# MMP14 – Matrix metalloproteinase-14 in Homo sapiens (entries 1 to 226 of 678)

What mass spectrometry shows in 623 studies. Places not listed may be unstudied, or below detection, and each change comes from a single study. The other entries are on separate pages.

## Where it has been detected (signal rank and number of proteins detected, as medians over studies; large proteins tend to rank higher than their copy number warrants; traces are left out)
• valve interstitial cells  no. 280 of 7600 (1 study)
• osteoblasts  no. 300 of 7100 (1 study)
• astrocytes  no. 230 of 4000 (3 studies, 170 to 1600)
• K029A cells  no. 340 of 6600 (1 study)
• gingival fibroblasts (Homo sapiens with Human alphaherpesvirus 1)  no. 340 of 5200 (1 study)
• medulla-derived Silk-Ovarioids  no. 120 of 580 (1 study)
• ARPE-19 cells  no. 440 of 8300 (1 study)
• cortex-derived Silk-Ovarioids  no. 120 of 580 (1 study)
• DKFZ-BT40 cells  no. 400 of 5600 (1 study)
• astrocytes (Homo sapiens with Human immunodeficiency virus 1 with Severe acute respiratory syndrome coronavirus 2)  no. 400 of 5600 (1 study)
• astrocytes (Homo sapiens with Severe acute respiratory syndrome coronavirus 2)  no. 400 of 5600 (1 study)
• hepatic stellate cells  no. 450 of 6400 (1 study)
• retinal pigment epithelium  no. 480 of 7100 (1 study)
• lung endothelial cells  no. 580 of 8500 (1 study)
• proximal tubular epithelial cells  no. 520 of 6400 (1 study)
• iPSC-derived endothelial cells  no. 540 of 6700 (1 study)
• kidney endothelial cells  no. 610 of 8500 (1 study)
• bone marrow stromal cells  no. 350 of 2800 (2 studies, 310 to 390)
• H4 cells  no. 480 of 5100 (1 study)
• iPSC-derived astrocytes  no. 580 of 6900 (3 studies, 410 to 1300)
• MFM223 and MDA-MB-231 cells  no. 580 of 6900 (1 study)
• dermal fibroblasts  no. 540 of 5300 (10 studies, middle half 350 to 1300)
• IMR-90 cells  no. 630 of 7500 (1 study)
• endothelial colony forming cells  no. 680 of 8300 (1 study)
• lentoid bodies  no. 700 of 8700 (1 study)
• cardiac endothelial cells  no. 690 of 8400 (1 study)
• umbilical vein endothelial cells  no. 600 of 5900 (3 studies, 430 to 750)
• SCC-25 cells  no. 450 of 3300 (1 study)
• brain endothelial cells  no. 760 of 8500 (1 study)
• testicular peritubular cells  no. 420 of 2600 (2 studies, 270 to 560)
• aortic smooth muscle cells  no. 600 of 5300 (1 study)
• 3D bone model  no. 480 of 3300 (1 study)
• THP-1 macrophages (Homo sapiens with Vaccinia virus)  no. 720 of 7200 (1 study)
• olfactory neuroepithelial cells  no. 480 of 2900 (1 study)
• brain microvascular endothelial cells  no. 620 of 4900 (5 studies, 590 to 930)
• hTERT-BJ-5ta fibroblasts  no. 440 of 2300 (1 study)
• blood outgrowth endothelial cells  no. 840 of 8300 (1 study)
• liver endothelial cells  no. 850 of 8400 (1 study)
• cholangiocytes  no. 810 of 7500 (1 study)
• HFFF2 cells  no. 780 of 6700 (1 study)
• temporal artery  no. 630 of 4200 (1 study)
• cultured adipocytes  no. 750 of 6000 (1 study)
• bone marrow mesenchymal stem cells  no. 630 of 4000 (3 studies, 200 to 940)
• skin fibroblasts  no. 650 of 4300 (8 studies, middle half 480 to 1100)
• THP-1 cells (Homo sapiens with Mycobacterium marinum)  no. 550 of 3100 (1 study)
• aortic endothelial cells  no. 800 of 6100 (2 studies, 790 to 810)
• coronary artery endothelial cells  no. 710 of 4700 (3 studies, 420 to 800)
• LM2 cells  no. 900 of 7400 (1 study)
• coronary artery smooth muscle cells  no. 640 of 3600 (2 studies, 310 to 970)
• N/TERT-1 keratinocytes  no. 910 of 6900 (1 study)
• kidney tubular epithelial cells  no. 1100 of 9200 (1 study)
• U-87 MG cells  no. 800 of 5200 (4 studies, 310 to 1600)
• HFE145 cells  no. 540 of 2400 (1 study)
• Tig120 fibroblasts  no. 660 of 3500 (1 study)
• iPSC-derived microglia  no. 950 of 6500 (3 studies, 610 to 1400)
• HFF-1 cells (Homo sapiens with Monkeypox virus)  no. 660 of 3000 (1 study)
• cardiac fibroblasts  no. 670 of 3200 (2 studies, 400 to 950)
• BT40 cells  no. 820 of 4600 (1 study)
• fibroblasts  no. 910 of 5700 (6 studies, 240 to 1200)
• foreskin fibroblasts  no. 670 of 3000 (3 studies, 660 to 820)
• renal proximal tubular epithelial cells  no. 1100 of 7500 (1 study)
• endothelial cells  no. 810 of 4300 (1 study)
• SK-MEL-28 cells  no. 1000 of 7000 (2 studies, 760 to 1300)
• renal proximal tubular epithelial cells (Homo sapiens with BK polyomavirus)  no. 1100 of 7500 (1 study)
• HUVEC  no. 1000 of 6300 (6 studies, 580 to 2000)
• microglia  no. 1100 of 7200 (1 study)
• MNT-1 cells  no. 990 of 5800 (2 studies, 700 to 1300)
• induced hepatocytes  no. 1000 of 5900 (1 study)
• iPSC-derived cardioids  no. 880 of 4600 (1 study)
• LPS141 cells  no. 1100 of 6600 (1 study)
• giant cell tumor of bone cells  no. 1100 of 7000 (1 study)
• fibroblasts (Homo sapiens with Human betaherpesvirus 5)  no. 1100 of 6900 (1 study)
• HFF-1 cells  no. 920 of 4700 (4 studies, 660 to 1200)
• THP-1 macrophages  no. 860 of 4000 (10 studies, middle half 720 to 1200)
• Ewing sarcoma cells  no. 1200 of 7300 (1 study)
• bone marrow stromal stem cells  no. 840 of 3700 (1 study)
• bone marrow mesenchymal progenitor cells  no. 830 of 3500 (1 study)
• bone marrow mesenchymal stromal cells  no. 980 of 4800 (2 studies, 620 to 1400)
• WI-38 cells  no. 720 of 2500 (1 study)
• NCH82 cells  no. 730 of 2600 (1 study)
• fibroblasts (Homo sapiens with Murine respirovirus)  no. 1200 of 7300 (1 study)
• BT-549 cells  no. 1100 of 5900 (4 studies, 830 to 1200)
• Hs 578T cells  no. 1100 of 5600 (2 studies, 690 to 1500)
• HFF-1 cells (Homo sapiens with Human betaherpesvirus 5)  no. 1100 of 5100 (1 study)
• HFFF-TERT fibroblasts (Homo sapiens with human cytomegalovirus)  no. 1100 of 5800 (1 study)
• HFFF-TERT fibroblasts (Homo sapiens with Vaccinia virus)  no. 1300 of 6900 (2 studies, 1100 to 1400)
• endometrial stromal cells  no. 550 of 1300 (1 study)
• placenta barrier model  no. 1300 of 7000 (1 study)
• HPNE cells  no. 1100 of 4900 (1 study)
• occipital artery  no. 1000 of 4200 (1 study)
• gingival epithelial cells  no. 530 of 1100 (1 study)
• MEL202 R625G-DEG cells  no. 1400 of 7900 (1 study)
• glioblastoma cells  no. 1300 of 6800 (4 studies, 240 to 3600)
• HSMM-C3 cells  no. 1000 of 4100 (1 study)
• HFFF-TERT fibroblasts  no. 1300 of 6900 (2 studies, 1100 to 1600)
• trophoblast stem cells  no. 1200 of 5200 (2 studies, 990 to 1400)
• MRC-5 cells  no. 1100 of 4700 (2 studies, 610 to 1700)
• cerebrospinal fluid  no. 580 of 1200 (6 studies, 440 to 760)
• HT-1080 cells  no. 1200 of 5000 (5 studies, 840 to 1500)
• DAOY cells  no. 1300 of 5900 (2 studies, 1200 to 1400)
• pleura  no. 1300 of 5500 (1 study)
• 1321N1 cells  no. 1800 of 11000 (1 study)
• inner annulus fibrosus  no. 530 of 970 (1 study)
• embryo  no. 590 of 1200 (1 study)
• DKFZ-BT66 cells  no. 1300 of 5700 (1 study)
• amniotic fluid cells  no. 810 of 2200 (2 studies, 590 to 1000)
• liver sinusoidal endothelial cells  no. 1400 of 6800 (1 study)
• head and neck squamous cell carcinoma tumor  no. 1700 of 9200 (1 study)
• MCF10A cells  no. 1500 of 7300 (4 studies, 1200 to 1600)
• iPSC-derived astrocytes (Homo sapiens with JC polyomavirus)  no. 1500 of 7600 (1 study)
• pericytes  no. 1400 of 6500 (1 study)
• SCC13 cells  no. 1200 of 4400 (1 study)
• MelJuSo cells  no. 1500 of 6700 (1 study)
• mesenchymal stem cells  no. 1300 of 4800 (4 studies, 620 to 2300)
• HBLAK cells  no. 900 of 2400 (1 study)
• adipose-derived stem cells  no. 1000 of 3100 (1 study)
• EA.hy926 cells  no. 1600 of 7900 (2 studies, 950 to 2300)
• breast cell lines  no. 900 of 2300 (1 study)
• H441 cells  no. 1600 of 7600 (3 studies, 1500 to 2200)
• SK-MEL-2 cells  no. 1500 of 6600 (1 study)
• esophagus  no. 1200 of 3800 (2 studies, 470 to 1900)
• CuFi-5 cells  no. 1200 of 3700 (1 study)
• SaOS-2 cells  no. 1400 of 5400 (2 studies, 1100 to 1700)
• nasal mucosa  no. 1200 of 4000 (1 study)
• bile duct  no. 1300 of 4600 (1 study)
• melanoma  no. 1600 of 7300 (3 studies, 740 to 2100)
• BJ-5ta cells  no. 1600 of 6400 (1 study)
• WM239A cells  no. 1600 of 7200 (1 study)
• endometrial organoids  no. 640 of 1100 (1 study)
• pericytes (Homo sapiens with Severe acute respiratory syndrome coronavirus 2)  no. 1600 of 6500 (1 study)
• RPE1 cells  no. 1200 of 3800 (4 studies, 980 to 1700)
• NP/inner annulus fibrosus  no. 620 of 990 (1 study)
• patient-derived glioblastoma cells  no. 1300 of 4100 (1 study)
• MDA-MB-231 cells  no. 1400 of 4700 (29 studies, middle half 880 to 1900)
• A431 cells  no. 1800 of 7900 (3 studies, 1800 to 3400)
• HaCaT cells  no. 1400 of 4900 (6 studies, 1000 to 3900)
• pericytes (Homo sapiens with Human immunodeficiency virus 1 with Severe acute respiratory syndrome coronavirus 2)  no. 1600 of 6500 (1 study)
• hTERT RPE-1 cells  no. 1700 of 7100 (3 studies, 620 to 2100)
• cardiac microtissue  no. 1200 of 3300 (1 study)
• MV4-11 cells  no. 1600 of 6300 (6 studies, 950 to 4100)
• outer annulus fibrosus  no. 800 of 1500 (1 study)
• SNU-387 cells  no. 1600 of 6300 (2 studies, 1500 to 1800)
• iPSC-derived macrophages  no. 1400 of 4500 (4 studies, 910 to 2900)
• HaCaT cells (Homo sapiens with Human alphaherpesvirus 1)  no. 1600 of 5800 (1 study)
• HLE-B3 cells  no. 1400 of 4600 (1 study)
• T24 cells  no. 1800 of 7700 (2 studies)
• limbal epithelial stem cells  no. 1300 of 4100 (1 study)
• MDA-MB-435 cells  no. 940 of 2000 (1 study)
• MRC-5 cells (Homo sapiens with Simian adenovirus Y25 with Severe acute respiratory syndrome coronavirus 2)  no. 1600 of 5900 (1 study)
• SW1990 cells  no. 1800 of 7000 (1 study)
• HSC-6 cells  no. 1200 of 3200 (1 study)
• SK-MEL-239 cells  no. 1400 of 4700 (1 study)
• pancreatic duct-like organoids  no. 1500 of 5200 (2 studies, 1300 to 1700)
• hepatocyte-like cells  no. 1200 of 3300 (1 study)
• osteosarcoma cells  no. 1800 of 7100 (1 study)
• breast tumor  no. 1400 of 4100 (5 studies, 590 to 1900)
• maternal-fetal contact region  no. 750 of 1200 (1 study)
• SK-MEL-147 cells  no. 1900 of 8000 (1 study)
• OKF6/TERT1 cells  no. 1400 of 4100 (1 study)
• monocyte-derived macrophages  no. 1600 of 5700 (7 studies, 340 to 2500)
• hESC-derived organoids  no. 1800 of 7200 (1 study)
• LX-2 cells  no. 1900 of 7300 (2 studies, 820 to 3000)
• myospheres  no. 1100 of 2500 (1 study)
• heart  no. 1500 of 4400 (1 study)
• DU145 cells  no. 1800 of 6200 (2 studies, 1600 to 2000)
• SCC61 cells  no. 1300 of 3300 (1 study)
• U251 cells  no. 1700 of 5400 (3 studies, 1100 to 2400)
• SU.86.86 cells  no. 2100 of 7900 (1 study)
• lung tumor  no. 1900 of 6600 (3 studies, 1700 to 2600)
• urothelial cells  no. 2000 of 7500 (1 study)
• keratinocytes  no. 1500 of 4100 (6 studies, 700 to 2200)
• KGN cells  no. 1500 of 4100 (3 studies, 730 to 1700)
• HFFF2 cells (Homo sapiens with Human betaherpesvirus 5)  no. 1900 of 6800 (1 study)
• cytotrophoblast progenitor cells  no. 1300 of 2900 (1 study)
• THP-1 cells  no. 1600 of 4400 (11 studies, middle half 730 to 2400)
• neuroepithelial stem cells  no. 1400 of 3200 (1 study)
• epidermal keratinocytes  no. 1400 of 3400 (2 studies, 330 to 2500)
• CaOV3 cells  no. 1700 of 5000 (1 study)
• 1BR3-hTERT cells  no. 2100 of 7400 (1 study)
• urothelial cells (Homo sapiens with BK polyomavirus)  no. 2100 of 7500 (1 study)
• ovarian carcinoma  no. 1600 of 4400 (1 study)
• TIG-3 cells  no. 2000 of 6700 (1 study)
• synovial fibroblasts  no. 1900 of 6000 (1 study)
• diffuse intrinsic pontine glioma cells  no. 1600 of 4100 (1 study)
• RD cells  no. 2200 of 7700 (2 studies, 2000 to 2400)
• pancreatic tumor  no. 2200 of 8200 (2 studies, 1900 to 2600)
• Huh7 cells  no. 2200 of 7900 (6 studies, 810 to 4400)
• skin  no. 1800 of 5000 (4 studies, 1300 to 3300)
• SF188 cells  no. 1300 of 2800 (1 study)
• BPH1 cells  no. 990 of 1600 (1 study)
• oral squamous cell carcinoma  no. 1700 of 4600 (1 study)
• KYSE-270 cells  no. 2300 of 8300 (1 study)
• EGI-1 cells  no. 1900 of 5800 (1 study)
• carotid atherosclerotic plaque  no. 1700 of 4400 (1 study)
• A-498 cells  no. 1800 of 5300 (2 studies, 1600 to 2100)
• LNCaP cells  no. 1800 of 5300 (2 studies, 740 to 3000)
• cartilage chondrocytes  no. 1400 of 3100 (1 study)
• mesangial cells  no. 2100 of 6800 (1 study)
• RH36 cells  no. 1700 of 4300 (1 study)
• AGS cells  no. 1900 of 5300 (3 studies, 1200 to 3000)
• induced pluripotent stem cells  no. 2300 of 7700 (12 studies, middle half 1700 to 2900)
• tumor  no. 2100 of 6200 (1 study)
• iPSC-derived midbrain dopaminergic neurons  no. 2200 of 6800 (2 studies, 280 to 4100)
• N/TERT keratinocytes  no. 1800 of 4700 (1 study)
• aortic valve  no. 1700 of 3800 (1 study)
• dental pulp stem cells  no. 1800 of 4400 (1 study)
• PC-3 cells  no. 2200 of 6400 (5 studies, 680 to 3100)
• iPSC-derived retinal pigment epithelium  no. 2400 of 7600 (1 study)
• midbrain organoids  no. 2200 of 6300 (1 study)
• OMM2.3 cells  no. 1600 of 3300 (1 study)
• soleus muscle  no. 2100 of 5800 (1 study)
• HK-2 cells (Homo sapiens with Severe acute respiratory syndrome coronavirus 2)  no. 1800 of 4300 (1 study)
• skeletal muscle myotubes  no. 1600 of 3400 (2 studies, 1300 to 1900)
• pancreatic islets  no. 1900 of 4700 (1 study)
• cancer-associated fibroblasts  no. 2300 of 6700 (2 studies, 810 to 3700)
• BJ fibroblasts  no. 1400 of 2500 (1 study)
• cervical squamous cell carcinoma cells  no. 2200 of 6300 (1 study)
• choroid plexus organoids  no. 2200 of 6300 (1 study)
• medulloblastoma tumor  no. 2600 of 8300 (1 study)
• HFFF-TERT fibroblasts (Homo sapiens with Human betaherpesvirus 5)  no. 2400 of 7000 (2 studies, 960 to 3800)
• bronchial epithelial cells  no. 2100 of 5500 (1 study)
• iPSC-derived midbrain progenitor cells  no. 2300 of 6700 (1 study)
• HFF cells infected with parasites (Toxoplasma gondii with Homo sapiens)  no. 1800 of 4000 (1 study)
• U2OS cells  no. 2300 of 6700 (12 studies, middle half 1500 to 2600)
• pancreas  no. 2300 of 6400 (2 studies, 940 to 3600)
• brainstem organoids  no. 1600 of 3000 (1 study)